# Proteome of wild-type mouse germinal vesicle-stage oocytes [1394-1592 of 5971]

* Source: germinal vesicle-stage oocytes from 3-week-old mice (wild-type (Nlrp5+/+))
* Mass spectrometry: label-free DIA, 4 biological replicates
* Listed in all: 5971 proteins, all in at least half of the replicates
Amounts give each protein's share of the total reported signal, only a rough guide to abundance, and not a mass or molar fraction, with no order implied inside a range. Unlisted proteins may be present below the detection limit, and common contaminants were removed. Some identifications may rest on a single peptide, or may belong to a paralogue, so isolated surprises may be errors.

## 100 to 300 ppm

* Acot13
* Ago2
* Ahsa2
* Aip
* Aldh1a1
* Ap2a2
* Aspm
* Bcap31
* Bub1b
* Calb1
* Clic4
* Clpp
* Col6a1
* Csnk1e
* Csnk2a1
* Cxadr
* Ddx42
* Dhx36
* Echdc1
* Eif2b4
* Eif3k
* ENSEMBL:ENSBTAP00000024146
* Focad
* Gnai3
* Hectd3
* Isoc1
* Kdsr
* Macf1
* Map3k4
* Mcm2
* Med28
* Mgat4a
* Mink1
* Mlec
* Myg1
* Myh10
* Nfs1
* Nucb1
* Oog3
* Pank2
* Plpp3
* Pmpcb
* Prodh
* Psme4
* Ptgfrn
* Ptgr2
* Rpl3
* Serpinh1
* Srrm2
* Stx5
* Stxbp2
* Tmpo
* Tpm3
* Tsg101
* Ufl1
* Uqcc1
* Uqcrq
* Usp24

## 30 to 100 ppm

* Abcc1
* Abhd16a
* Acadl
* Acly
* Ado
* Agfg1
* Agps
* Ap2s1
* Arfip1
* Arhgef7
* Arid1b
* Atl3
* Atp6v1c1
* Bsg
* Cacybp
* Cbr1
* Ccs
* Chordc1
* Cit
* Clip1
* Cnpy4
* Col6a6
* Ddhd2
* Ddt
* Ddx3y
* Dlgap5
* Dppa3
* Eif5b
* ENSEMBL:ENSBTAP00000031360
* Entpd2
* Eps15
* Etfdh
* FAM120A
* Fhit
* Fig4
* Fkbp3
* Fn3krp
* Fut11
* Fxr2
* Get4
* Gfm1
* Gfpt1
* Gls
* Gnb2
* Gng12
* Golga2
* Golga4
* Golm1
* Gpx3
* Hdhd2
* Hmgb1
* Hnrnpdl
* Iap
* Impa1
* Ipo8
* Itga6
* Itgav
* Kif1b
* Klhl8
* Kpna7
* Lmnb2
* Lrrc40
* Lrrc42
* Mapre1
* Marf1
* Mat1a
* Mcm5
* Mcm6
* Mia2
* Mon2
* Mpdu1
* Mtap
* Mtdh
* Mtx2
* Nckap1
* Ndufv2
* Nek7
* Nobox
* Optn
* Os9
* Ostf1
* Otulin
* Pafah1b2
* Palm3
* Pcmt1
* Pdcd10
* Pde1b
* Pdxp
* Pfas
* Pik3c3
* Pip4k2c
* Pold1
* Ppp1r9b
* Ppp6r1
* Prpf6
* Pter
* Rab27a
* Rabggta
* Ranbp9
* Rexo2
* Rfc5
* Rida
* Rpl36
* Rpl36a
* Rpl5
* Rpl9
* RTRAF
* Scfd2
* Serinc5
* Set
* Setd3
* Sh3kbp1
* Slc25a35
* Slc35b2
* Slc44a1
* Slc6a7
* Smap1
* Snrpd2
* Soat1
* Spag1
* Ssr4
* Stom
* Stt3b
* Taf7
* Tars2
* Tbc1d10a
* Tep1
* Tmem41b
* Tom1l1
* Tpr
* Ttc5
* Ube2o
* Ubxn1
* Ufd1
* Uxs1
* Vars1
* Vim
* Vps13c
* Vps51
* Wdr18
* Wdr90